**TRAPPC6B (Trafficking protein particle complex 6B), Chlorocebus sabaeus**

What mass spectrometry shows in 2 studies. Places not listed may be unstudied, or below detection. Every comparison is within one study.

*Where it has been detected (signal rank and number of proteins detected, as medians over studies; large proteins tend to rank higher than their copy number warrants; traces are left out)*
COS-7 cells | no. 4200 of 7900 (1 study)
Vero E6 cells (Chlorocebus sabaeus with Severe acute respiratory syndrome coronavirus 2) | no. 3700 of 6100 (1 study)
Vero E6 cells | no. 4100 of 6100 (1 study)